== Signal recognition particle subunit SRP72 (HEL103) in Homo sapiens ==

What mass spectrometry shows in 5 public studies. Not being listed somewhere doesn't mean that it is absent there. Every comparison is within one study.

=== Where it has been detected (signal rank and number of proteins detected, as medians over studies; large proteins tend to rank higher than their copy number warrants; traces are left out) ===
T2 cells  rank 760 of 4700 (1 study)
hTERT-BJ-5ta fibroblasts  rank 680 of 2300 (1 study)
craniopharyngioma  rank 1600 of 5300 (1 study)
coronary artery smooth muscle cells  rank 1400 of 3600 (2 studies, 1300 to 1400)